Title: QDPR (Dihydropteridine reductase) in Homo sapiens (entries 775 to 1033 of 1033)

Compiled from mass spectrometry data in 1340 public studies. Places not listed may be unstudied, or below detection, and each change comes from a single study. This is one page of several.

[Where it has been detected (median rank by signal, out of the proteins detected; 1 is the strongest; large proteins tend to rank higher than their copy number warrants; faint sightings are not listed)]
bile duct  #3000 of 4600 (1 study)
Ewing sarcoma xenograft tumors (Homo sapiens with Mus musculus)  #3300 of 5600 (1 study)
Burkitt lymphoma tumor  #3100 of 4900 (1 study)
stem cell-derived cerebral organoids  #3300 of 5600 (1 study)
T-REx-293 cells  #3800 of 7100 (2 studies, 2900 to 4700)
KG-1 cells  #3600 of 6000 (1 study)
vertebra bone marrow  #3400 of 5400 (1 study)
N/TERT-1 keratinocytes  #3900 of 6900 (1 study)
SD-1 cells  #3500 of 5700 (1 study)
HEL92.1.7 cells  #3700 of 5800 (1 study)
UT-7 cells  #3800 of 5900 (1 study)
embryoid bodies  #4300 of 7200 (1 study)
MM6 cells  #3900 of 5900 (1 study)
HaCaT cells (Homo sapiens with Human alphaherpesvirus 1)  #3800 of 5800 (1 study)
H1299 cells  #4300 of 7300 (3 studies, 2100 to 4600)
fibroblasts (Homo sapiens with Human betaherpesvirus 5)  #4300 of 6900 (1 study)
OV231 cells  #4400 of 7200 (1 study)
GP2d cells  #4100 of 6200 (1 study)
RS4;11 cells  #4000 of 5800 (1 study)
JJN-3 cells  #4900 of 8400 (1 study)

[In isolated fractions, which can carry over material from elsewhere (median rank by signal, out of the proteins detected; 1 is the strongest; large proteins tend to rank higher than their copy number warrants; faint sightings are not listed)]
brain, sarkosyl-insoluble fraction  #27 of 2500 (1 study)
angular gyrus, Sarkosyl-soluble fraction  #81 of 4000 (1 study)
white matter, extracellular vesicles  #99 of 3500 (1 study)
liver, mitochondria  #39 of 520 (1 study)
retina, lysis buffer extract  #120 of 4400 (1 study)
cerebral cortex, synaptosomes  #58 of 840 (1 study)
brain white matter, myelin  #150 of 4600 (1 study)
brain, total lysate  #82 of 1100 (1 study)
Brodmann area 39 cortex, sarkosyl-insoluble fraction  #98 of 1200 (1 study)
cingulate gyrus, sarkosyl-insoluble fraction  #96 of 1100 (1 study)
cerebral cortex, sarkosyl-insoluble fraction  #130 of 1800 (1 study)
prefrontal cortex, large extracellular vesicles  #97 of 1100 (1 study)
seminal plasma, extracellular vesicles  #140 of 2200 (1 study)
frontal cortex, high-speed pellet  #100 of 1100 (1 study)
frontal cortex, aggregate-depleted supernatant  #130 of 1500 (1 study)
substantia nigra, neuromelanin granules  #160 of 1800 (1 study)
substantia nigra, synaptosomes  #130 of 1100 (1 study)
liver, S9 fraction  #120 of 850 (1 study)
cerebral cortex, synaptoneurosomes  #300 of 5400 (1 study)
angular gyrus, sarkosyl-insoluble fraction  #350 of 7500 (1 study)
brain, extracellular vesicles  #200 of 2400 (2 studies, 150 to 260)
retina, RIPA buffer extract  #320 of 4600 (1 study)
spinal cord, synaptoneurosomes  #360 of 5500 (1 study)
frontal cortex, sarkosyl-insoluble fraction  #220 of 2100 (1 study)
fetal cortex cerebroids, insoluble extracellular matrix fraction  #240 of 2500 (1 study)
retina, extracellular vesicles  #180 of 1300 (1 study)
hippocampus, lysis buffer extract  #330 of 4300 (1 study)
breast adipose tissue, extracellular vesicles  #240 of 2300 (1 study)
primary hepatocytes, culture medium  #160 of 870 (1 study)
cerebrospinal fluid, bead-enriched fraction  #210 of 1500 (1 study)
blood, depleted of abundant proteins  #180 of 1100 (1 study)
substantia nigra pars compacta, neuromelanin granules  #190 of 1200 (1 study)
HPDE cells, culture medium  #280 of 2000 (1 study)
LS1034 cells, culture medium  #510 of 5700 (1 study)
fetal cortex cerebroids, cellular CHAPS-soluble fraction  #360 of 2700 (1 study)
N/TERT keratinocytes, culture medium  #190 of 740 (1 study)
iPSC-derived motor neurons, synaptosomes  #460 of 3300 (1 study)
IMR-90 cells, soluble fraction  #690 of 7100 (1 study)
liver, RIPA-soluble fraction  #400 of 2200 (1 study)
blood serum, depleted of abundant proteins  #310 of 1200 (1 study)
urine, extracellular vesicles  #370 of 1700 (1 study)
pancreatic ductal adenocarcinoma cells, secretome  #490 of 3100 (1 study)
liver, low-speed pellet  #570 of 3600 (1 study)
NBL-S cells, plasma membrane  #670 of 4800 (1 study)
brain, extracellular matrix  #350 of 1200 (1 study)
MIA PaCa-2 cells, soluble fraction  #480 of 2000 (1 study)
iPSC-derived astrocytes, culture medium  #620 of 3100 (1 study)
glomerulus, cellular fraction  #550 of 2300 (1 study)
fetal cortex cerebroids, soluble ECM fraction  #610 of 2800 (1 study)
RKO cells, culture medium  #540 of 2200 (1 study)
SW480 cells, culture medium  #720 of 3700 (2 studies, 560 to 870)
umbilical vein endothelial cells, mitochondria (Homo sapiens with Acinetobacter baumannii)  #630 of 2600 (1 study)
amniotic fluid, extracellular vesicles  #760 of 3400 (1 study)
kidney organoids, cellular fraction  #880 of 4100 (1 study)
fibroblasts, cytosol  #1100 of 6100 (1 study)
MDA-MB-231 cells, membranes  #920 of 4300 (1 study)
fibroblasts, cytosol (Homo sapiens with Murine respirovirus)  #1100 of 5900 (1 study)
HCT116 cells, culture medium  #700 of 2400 (1 study)
Expi293F cells, extracellular vesicles  #780 of 2900 (1 study)
neuroblastoma xenograft, plasma membrane  #970 of 4300 (1 study)
liver, microsomes  #920 of 3800 (1 study)
hippocampus, RIPA buffer extract  #980 of 4200 (1 study)
HEK293F cells, cytosol  #840 of 2900 (1 study)
engineered vascular tissue, ECM-enriched extract (guanidine)  #1400 of 7800 (1 study)
HEK293F cells, cytoplasm  #1200 of 5700 (1 study)
engineered vascular tissue, soluble extract  #1400 of 8100 (1 study)
SH-SY5Y cells, mitochondria  #880 of 3000 (1 study)
iPSC-derived cortical neurons, insoluble fraction  #940 of 3200 (1 study)
BEAS-2B cells, cytoplasm  #1100 of 3800 (1 study)
MDA-MB-231 cells, cytosol  #1200 of 4200 (1 study)
foreskin fibroblasts, cytoplasm  #1500 of 5900 (1 study)

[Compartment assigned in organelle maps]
cytosol  U2OS cells, SGBS adipocytes, SGBS preadipocytes, iPSC-CMs, A549 cells

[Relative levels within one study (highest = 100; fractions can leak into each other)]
autonomic ganglia cancer cell lines 100, skin cancer cell lines 98, pleura cancer cell lines 72, thyroid cancer cells 56, down to upper aerodigestive tract cancer cell lines 26
HCC1954 cells 100, HCC1937 cells 96, HCC1187 cells 90, HCC1569 cells 77, down to SK-BR-3 cells 33
HCC1419 cells 100, HCC38 cells 63, MDA-MB-157 cells 55, BT-20 cells 50, down to MCF7 cells 29
HCC2157 cells 100, HCC1599 cells 70, MDA-MB-231 cells 58, HCC1937 cells 45, down to MDA-MB-468 cells 29
cortical neurons 100, neural progenitor cells 49, induced pluripotent stem cells 34
hepatocytes 100, Kupffer cells 8, liver sinusoidal endothelial cells 3, hepatic stellate cells 2
ME-1 cells 100, Kasumi-1 cells 92, EOL-1 cells 86, PL-21 cells 77, down to RS4;11 cells 21
SK-MEL-1 cells 100, A375 cells 36, SH-4 cells 36, SK-MEL-3 cells 18, down to RPMI-7951 cells 5
NALL-1 cells 100, LC4-1 cells 85, COG-LL-394h cells 80, MOLT-4 cells 78, down to MOLT-16 cells 23
TT cells 100, COR-L24 cells 58, SU.86.86 cells 18, KYSE-270 cells 8
spinal cord 100, dorsal subventricular zone 78, subplate 65, cerebellar white matter 63, down to medial ganglionic eminence 42
SK-N-AS cells 100, HEK293T cells 34, Jurkat cells 34, CAL-33 cells 18
adipocytes 100, white adipose tissue 34, stromal vascular fraction 13
HepG2 cells 100, Huh7 cells 95, HuH-6 cells 72, HLE cells 68, down to PH5CH hepatocytes 22
SK-MEL-2 cells 100, SK-MEL-147 cells 33, BLM cells 27, K562 cells 26, down to MCF7 cells 10
SW1990 cells 100, Panc 10.05 cells 76, MIA PaCa-2 cells 46, HPAC cells 34, down to PANC-1 cells 17
HepG2 cells 100, RKO cells 54, U2OS cells 43, Jurkat cells 38, down to MCF7 cells 6
HepG2 cells 100, Huh7 cells 96, Huh-6 cells 72, HLE cells 68, down to PH5CH cells 22
KURAMOCHI cells 100, CaOV3 cells 82, OVSAHO cells 70, SK-OV-3 cells 69, down to IGROV1 cells 24
red blood cells 100, reticulocytes 36, bone marrow reticulocytes 17
fractions of neural stem cells: cytosol 100, whole 62, nucleus 15
MCF10A cells 100, MDA-MB-231 cells 54, BT-549 cells 14

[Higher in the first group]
human 22Rv1 prostate cancer cells; long-term zinc treatment vs untreated: 2.1x (n=3)
human A549 lung carcinoma cells (lysate); actinomycin D + nutlin-3a vs untreated: 1.8x (n=3)
human A549 lung carcinoma cells; PRDX6 knockdown vs control siRNA: 1.6x (n=3)
human A549 lung carcinoma cells; PRDX6 knockdown vs control siRNA, both with 4 Gy ionizing radiation: 1.6x (n=3)
human Calu-3 cells; SARS-CoV-2 infection (24 h) vs mock: 1.4x (n=3)
human cerebral organoids derived from stem cells; day 120 vs day 0 of differentiation: 1.7x (n=4)
cortical neurons differentiated from human induced pluripotent stem cells vs neural progenitor cells differentiated from human induced pluripotent stem cells; neurons vs neural progenitor cells: 2x (n=6)
10-week cortical organoids differentiated from human induced pluripotent stem cells vs human induced pluripotent stem cells (UCLiOO017-A-1 line); cortical organoids (IDMA medium) vs undifferentiated iPSCs: 3.9x (n=3)
10-week cortical organoids differentiated from human induced pluripotent stem cells vs human induced pluripotent stem cells (UCLiOO017-A-1 line); cortical organoids (BrainPhys medium) vs undifferentiated iPSCs: 2.1x (n=3)
human neocortex-derived neuroepithelial stem cell cultures; 90 days of differentiation vs undifferentiated stem cells: 2.4x (n=3)
human neocortex-derived neuroepithelial stem cell cultures; 120 days of differentiation vs undifferentiated stem cells: 1.8x (n=2)
adipocytes differentiated in culture from stromal vascular fraction cells of human subcutaneous adipose tissue; rosiglitazone vs solvent control: 4.4x (n=7)
embryoid bodies differentiated from human HS980 embryonic stem cells vs human HS980 embryonic stem cells; embryoid body differentiation vs undifferentiated stem cells: 1.4x (n=3)
esophageal biopsies from humans; Barrett's esophagus vs normal esophagus: 1.8x (n=5)
frontal cortex tissue homogenates from human donors; cerebral amyloid angiopathy vs non-demented controls (Braak 0-3): 1.5x (n=5)
human H1688 small cell lung cancer cells stably expressing ZsGreen; ADAM12S overexpression vs ZsGreen control: 1.7x (n=3)
human HCC827 lung adenocarcinoma cells; gefitinib-resistant HCC827/GR vs parental HCC827: 1.7x (n=3)
human HEK cells with inducible His-tagged SPG7; doxycycline-induced SPG7 E409Q vs uninduced (DMSO): 1.5x (n=5)
human HEK293T cells; MG132 vs DMSO in cysteine-free medium: 1.6x (n=4)
human induced pluripotent stem cells undergoing hepatogenic differentiation; day 12 of hepatogenic differentiation vs day 0 undifferentiated: 2.3x (n=4)
human induced pluripotent stem cells undergoing hepatogenic differentiation; day 12 of HC3X differentiation vs day 0 undifferentiated: 4.6x (n=4)
human induced pluripotent stem cells undergoing hepatogenic differentiation; day 20 of HC3X differentiation vs day 0 undifferentiated: 5x (n=4)
human IMR90 lung fibroblasts; replicative senescence vs proliferative cells: 1.5x (n=4)
induced hepatocytes differentiated from human iPSCs in culture vs human induced pluripotent stem cells; induced hepatocytes vs iPSCs, both control: 1.8x (n=5)
human hiPSC-derived Ngn2-induced neurons vs human hiPSCs; Ngn2-induced neurons (18 days) vs hiPSCs: 1.7x (n=2)
human iPSC-derived NGN2-induced glutamatergic neurons; differentiation time point 10 vs time point 1: 2.7x (n=2)
H9 human embryonic stem cells differentiating into induced neurons by NGN2 induction; day 2 vs day 0 of neuronal differentiation: 1.6x (n=2)
H9 human embryonic stem cells differentiating into induced neurons by NGN2 induction; day 4 vs day 0 of neuronal differentiation: 2.3x (n=2)
H9 human embryonic stem cells differentiating into induced neurons by NGN2 induction; day 6 vs day 0 of neuronal differentiation: 2.3x (n=2)
H9 human embryonic stem cells differentiating into induced neurons by NGN2 induction; day 8 vs day 0 of neuronal differentiation: 2.9x (n=2); this study has 2 more such comparisons
human iPSC-derived NGN2-induced glial-free excitatory neurons (igNeurons) differentiated from iPSCs; 9 days of differentiation vs undifferentiated iPSCs: 2.5x (n=3)
human iPSC-derived NGN2-induced glial-free excitatory neurons (igNeurons) differentiated from iPSCs; day 40 neurons vs undifferentiated iPSCs: 4.3x (n=3)
human iPSC-derived cells carrying doxycycline-inducible NGN2, cultured feeder-free; day 7 of neuronal induction vs undifferentiated iPSCs: 1.8x (n=3)
human iPSC-derived cells carrying doxycycline-inducible NGN2, cultured feeder-free; day 14 of neuronal induction vs undifferentiated iPSCs: 1.7x (n=3)
human iPSC-derived cardiomyocytes; day 60 vs day 5 of maturation, cTnC D65A mutant: 2.5x (n=3)
human pluripotent stem cell-derived 2D cardiomyocytes; MYC-CCNT1 modRNA vs mock transfection, 48 h: 1.7x
human KOLF2.1J iPSCs differentiated into neurons in culture; day 3 of neuronal differentiation vs undifferentiated iPSCs: 1.6x (n=5)
human KOLF2.1J iPSCs differentiated into neurons in culture; day 10 of neuronal differentiation vs undifferentiated iPSCs: 1.8x (n=5)
human KOLF2.1J iPSCs differentiated into neurons in culture; day 14 of neuronal differentiation vs undifferentiated iPSCs: 2.1x (n=5)
human KOLF2.1J iPSCs differentiated into neurons in culture; day 21 of neuronal differentiation vs undifferentiated iPSCs: 2.5x (n=5)
human KOLF2.1J iPSCs differentiated into neurons in culture; day 28 of neuronal differentiation vs undifferentiated iPSCs: 2.9x (n=5)
human jejunal enteroids derived from adult stem cells; apical-out suspension culture vs Matrigel culture, both in differentiation medium for 6 days: 2x (n=4)
human K562 chronic myeloid leukemia cells and their imatinib-resistant derivative ImR; imatinib-resistant ImR vs parental K562, both drug-free: 1.5x (n=4)
immortalized human KM155C25 skeletal muscle satellite cells; differentiation day 3 (72 h) vs proliferating myoblasts (day -1): 1.4x (n=3)
immortalized human KM155C25 skeletal muscle satellite cells; differentiation day 4 (96 h) vs proliferating myoblasts (day -1): 1.6x (n=3)
urea-insoluble fraction of human lenses; middle-aged (48-64 years) vs young (18-22 years) transparent lenses: quantified only in middle-aged transparent (n=4)
fresh-frozen tumour tissue from patients with liver or bile duct cancers; hepatocellular carcinoma vs intrahepatic cholangiocarcinoma on normal liver: 4.9x (n=6)
human LNCaP prostate cancer cells vs human RWPE-1 benign prostate epithelial cells; LNCaP prostate cancer cells vs benign RWPE-1 cells, both in MEM: 2x (n=3)
human LUHMES cells differentiated towards neurons in culture; day 15 of differentiation vs day 0, wild type: 1.6x (n=3)
human MCF7 breast cancer cells; tamoxifen-resistant (TAMR) vs parental, both serum-starved and unstimulated: 1.8x (n=3)
human MCF7 breast cancer cells; long-term estrogen-deprived (LTED) cells in their own estrogen-free medium vs parental cells in normal medium: 1.5x (n=3)
human MCF7 breast cancer cells; tamoxifen-resistant (TAMR) cells with 4-hydroxytamoxifen vs parental cells in normal medium: 1.8x (n=3)
human MCF7 breast cancer cells; long-term estrogen deprivation vs parental regular medium: 1.9x (n=3)
WHO grade I meningioma tumour tissue from patients; formalin-fixed paraffin-embedded vs fresh frozen preservation: 1.7x (n=8)
human iPSC-derived patterned motor neurons; differentiation time point 10 vs time point 1: 2.5x (n=2)
primary human myotubes differentiated in culture from skeletal muscle myoblasts in serum-free medium; day 10 vs day 1 of differentiation, with IGF1: 1.5x (n=4)
3D neural stem cell spheroids derived from human SBAD2 iPSCs by neural induction vs human SBAD2 induced pluripotent stem cells; day 21 neural stem cells vs day 0 iPSCs: 2.5x (n=5)
hSYN1::dTomato-positive cells FACS-sorted from telencephalic organoids grown from human H9 dual reporter stem cells; day 120 vs day 40 in hSYN1::dTomato+ neurons: 1.4x (n=3)
culture supernatant of human N/TERT keratinocytes grown on fibronectin; HPV8-E7 wild type vs empty vector: 1.7x (n=6)
human PaTu-8902 pancreatic cancer cells; 5 uM brequinar (7 days) vs DMSO: 1.3x (n=3)
human erythrocytes isolated from peripheral blood vs human circulating reticulocytes isolated from peripheral blood; erythrocytes vs circulating reticulocytes: 2.8x (n=4)
human ReNcell neural stem cells differentiated into neurons; day 18 vs day 0 of neuronal induction, 2D culture: 2x (n=2)
human RPE1 cells arrested in G1 with palbociclib; enlarged cells vs contact-inhibited cells, both in palbociclib for 6 days: 1.3x (n=3)
human SH-SY5Y neuroblastoma cells; heterozygous USP7 knockout vs wild type, differentiated: 1.7x (n=3)
human SH-SY5Y neuroblastoma cells; differentiated vs undifferentiated, wild type: 3x (n=3)
human SH-SY5Y neuroblastoma cells; retinoic acid then retinoic acid plus TPA in 10% FBS for 6 days vs undifferentiated: 1.6x (n=3)
human SH-SY5Y neuroblastoma cells; retinoic acid then retinoic acid plus TPA in 3% FBS for 6 days vs undifferentiated: 1.9x (n=3)
human pluripotent stem cells differentiating into cerebral organoids; 8 days vs 0 min of differentiation: 1.4x (n=4)
post-mortem middle temporal lobe grey matter from human donors; early-onset Alzheimer's disease vs age-matched cognitively unimpaired younger controls: 1.7x (n=11)
human naive pluripotent stem cells differentiated in 2D culture toward trophectoderm; 2% DMSO vs N2B27 medium without DMSO: 1.6x
human WaGa Merkel cell carcinoma cells; TA shRNA knockdown vs no knockdown, both with doxycycline for 9 days: 1.6x (n=3)
human WERI-RB1 retinoblastoma cells; etoposide-resistant WERI-ETOR vs parental WERI-RB1: 1.8x (n=5)

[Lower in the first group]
extracellular vesicles isolated from human amniotic fluid; term vs second trimester gestation: 1.9x (n=6)
ascending colon biopsies from pediatric patients; ulcerative colitis affected area vs control: 2.1x (n=30)
human bone marrow reticulocytes vs human circulating reticulocytes isolated from peripheral blood; bone marrow (immature) reticulocytes vs circulating reticulocytes: 1.9x (n=4)
human BT-549 breast cancer cells vs human MCF-10A breast epithelial cells; BT-549 triple-negative breast cancer cells vs non-tumorigenic MCF-10A cells: 7.3x (n=9)
brain microvessels isolated from post-mortem human cortex; development group (neonates and infants) vs children and adults: 4.4x (n=10)
formalin-fixed paraffin-embedded tissue from colorectal cancer patients; primary colorectal cancer tumour vs normal colon tissue: 1.5x (n=16)
colorectal adenocarcinoma tissue of colorectal cancer patients vs colonic mucosa of colorectal cancer patients; colorectal adenocarcinoma vs matched benign colonic mucosa: 1.6x (n=15)
microdissected parenchymal regions of pancreas from pancreatic ductal adenocarcinoma patients; neoplastic parenchyma vs histologically healthy acinar parenchyma: 2.3x (n=9)
human HEK293 cells; COX6B1 knockout vs wild type: 1.7x (n=3)
CD34-positive hematopoietic stem cells from mobilized peripheral blood of healthy donors, expanded in vitro; 14 days on 2D polystyrene vs day 0: 1.7x (n=4)
human HFFF-TERT fibroblasts; MG132 (from 2 h after infection) vs no MG132, in vaccinia virus infection at 12 h: 1.4x (n=3)
human HT-1080 fibrosarcoma cells; miR-940 overexpression vs control pre-miR transfection: 4x (n=4)
infrarenal abdominal aorta tissue from human adults; aneurysm tissue without thrombus vs control aorta: 1.7x (n=5)
laser-microdissected inner epidermis (excluding stratum corneum) of human skin biopsies; lesional psoriasis skin vs healthy control skin: 1.6x (n=8)
small extracellular vesicles from the supernatant of human iPSC-derived astrocytes; TNFα and IL-1β stimulation (14 days) vs unstimulated: 1.6x (n=5)
human Ff-I01 iPSCs differentiated into hepatocyte-like cells in 2D culture; day 4 of differentiation vs day 0 iPSCs: 1.5x (n=2)
human Ff-I01 iPSCs differentiated into hepatocyte-like cells in 2D culture; day 7 of differentiation vs day 0 iPSCs: 1.8x (n=3)
adjacent non-tumour kidney tissue from patients with chromophobe renal cell carcinoma; chromophobe renal cell carcinoma tumour vs adjacent healthy kidney tissue: 3.5x (n=10)
liver tissue from patients with hepatocellular carcinoma; hepatocellular carcinoma tumor vs adjacent non-tumor tissue: 3.9x (n=124)
liver tissue of hepatocellular carcinoma patients; hepatocellular carcinoma tumor vs matched adjacent non-tumor tissue: 2.5x (n=8)
formalin-fixed paraffin-embedded liver tissue from patients with hepatocellular carcinoma; lymphocyte-rich hepatocellular carcinoma vs adjacent normal tissue: 2.1x (n=13)
immune cell-depleted cell pellets (tumor, hepatocyte and stromal cells) from liver tissue of patients with hepatocellular carcinoma; hepatocellular carcinoma tumor vs adjacent non-tumorous liver: 1.7x (n=29)
RIPA-soluble protein fraction of human liver tissue; severe alcohol-related hepatitis vs healthy liver: 3.3x (n=11)
RIPA-soluble protein fraction of human liver tissue; alcohol-related cirrhosis vs healthy liver: 1.8x (n=11)
RIPA-soluble protein fraction of human liver tissue; severe alcohol-related hepatitis vs alcohol-related cirrhosis: 1.8x (n=12)
lung tissue of non-small cell lung cancer patients; lung tumor vs normal tumor-adjacent tissue: 1.8x (n=25)
airway cells laser-microdissected from human lung tissue sections; fibrotic honeycomb airways vs non-fibrotic control airways: 1.6x (n=6)
human MCF-7 breast cancer cells; FGF2 (24 h) vs control: 1.6x (n=3)
human MDA-MB-231 breast cancer cells vs human MCF-10A breast epithelial cells; MDA-MB-231 triple-negative breast cancer cells vs non-tumorigenic MCF-10A cells: 1.8x (n=9)
in vitro polarized macrophages derived from blood monocytes of healthy donors; M1 polarization (LPS + IFN-gamma) vs M2 polarization (IL-4 + IL-13): 1.7x (n=3)
formalin-fixed paraffin-embedded pancreas tissue from people; pancreatoblastoma vs normal: 1.9x (n=9)
formalin-fixed paraffin-embedded pancreas tissue from people; pancreatic ductal adenocarcinoma vs normal: 3.5x (n=9)
pancreatic cells differentiated in vitro from human embryonic stem cell line HUES8; day 59 duct-like organoids vs day 13 pancreatic progenitors: 2.3x (n=3)
neurons differentiated from human pluripotent stem cells; fragile X syndrome vs control: 1.8x (n=4)
human induced pluripotent stem cell-derived retinal pigment epithelium monolayers; 48 h after enzymatic dissociation vs undissociated monolayer: 1.5x (n=3)
full-thickness skin biopsies from leg wounds of healthy older adults; 2 days after wounding vs 1 day after wounding: 1.6x (n=14)
full-thickness skin biopsies from leg wounds of healthy older adults; 7 days after wounding vs 1 day after wounding: 1.8x (n=14)
patient-derived SU-DIPGXIII diffuse midline glioma cells; FB23-2 (8 µM, 24 h) vs DMSO: 4.1x (n=3)
human THP-1 cells; Semliki Forest virus infection vs mock: 1.5x (n=4)
culture supernatant of human U937 cells; TNF plus Smac mimetic plus IDN-6556 (3 h) vs untreated: 1.9x (n=4)
laser-microdissected formalin-fixed post-mortem human brain tissue; MS chronic inactive lesion vs control white matter: 4.1x (n=3)
laser-microdissected formalin-fixed post-mortem human brain tissue; MS chronic inactive lesion vs MS periplaque white matter: 2.5x (n=3)

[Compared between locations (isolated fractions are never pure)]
Homo sapiens; primary adipocytes vs stromal vascular fraction: 6.7x higher (n=7)
extracellular vesicles isolated by density gradient from postmortem brain tissue of individuals with Alzheimer's disease; density fraction 4 (endo-lysosomal-enriched EVs) vs fraction 1 (plasma membrane-enriched EVs): 2.4x lower (n=8)
Homo sapiens CD4+ T cells; nucleus vs cytosol, resting cells: 2.8x lower (n=3)
Homo sapiens CD4+ T cells; membrane/organelle fraction vs cytosol, resting cells: 2x lower (n=3)
cortical brain tissue of healthy adult humans; isolated cerebral vessels vs bulk cortical tissue: 14x lower (n=4)
conditioned medium of human DiFi colorectal cancer cells; supermeres vs extracellular vesicle pellet, 3D culture: 6x higher (n=3)
laser-capture microdissected formalin-fixed lung tissue from humans; epithelium overlying fibroblastic foci vs IPF alveoli: 1.8x lower (n=11)
laser-microdissected epithelial cells from human fallopian tube lesions and high-grade serous carcinoma; FOXJ1-positive vs FOXJ1-negative epithelium: 1.5x lower (n=25)
Homo sapiens; fibroblastic focus vs adjacent alveoli: 1.7x lower (n=6)
laser-capture microdissected formalin-fixed lung tissue from humans; fibroblastic foci vs IPF alveoli: 2.2x lower (n=12)
Homo sapiens; foreskin fibroblasts vs H9 embryonic stem cells: 1.5x higher (n=3)
Homo sapiens; foreskin fibroblasts vs HS980 embryonic stem cells: 1.3x higher (n=3)
Homo sapiens; hepatic stellate cells vs hepatocytes: 44x lower (n=3)
Homo sapiens; HepG2 cells vs PH5CH hepatocytes: 4.5x higher (n=3)
Homo sapiens; HLE cells vs PH5CH hepatocytes: 3.1x higher (n=3)
Homo sapiens; Huh-7 Lunet hepatoma cells vs HEK293 cells: 4.1x higher (n=4)
Homo sapiens; hiPS cells vs HEK293 cells, both carrying inducible KRAB-dCas9: 3.5x higher (n=3)
Homo sapiens iPSC-derived cortical neurons; neurites vs somata, wild-type ZNF804A: 1.9x higher (n=5)
Homo sapiens; KURAMOCHI vs NIHOVCAR3 cells: 2.2x higher (n=6)
Homo sapiens; liver sinusoidal endothelial cells vs hepatocytes: 38x lower (n=3)
human neural stem cells; nucleus vs whole cell input: 3.5x lower (n=4)
human neural stem cells; nucleus vs cytosol: 5.4x lower (n=4)
Homo sapiens; islets vs exocrine tissue, non-pregnant: 2.3x higher (n=6)
Homo sapiens prefrontal cortex; large EVs vs small EVs, both from non-demented controls: 13x higher (n=3, technical repeats)
Homo sapiens skeletal muscle; type II vs type I fibers, before training: 1.6x higher (n=12)
formalin-fixed paraffin-embedded mid-gestation human fetal brain tissue (14-16 gestational weeks); spinal cord vs cerebral cortex: 2x higher (n=6)
Homo sapiens; fibroblast-like synoviocytes vs mesenchymal stromal cells: 1.7x higher (n=5)
Homo sapiens trophectoderm stem cells; extruded nanovesicles vs whole cell lysate: 2.3x lower (n=5)
Homo sapiens; visceral vs subcutaneous adipose tissue: 1.5x higher (n=32)
Homo sapiens; whole adipose tissue vs stromal vascular fraction: 2.7x higher (n=7)
laser-microdissected formalin-fixed post-mortem human brain tissue; white matter vs cortex in control brain: 3.4x higher (n=3)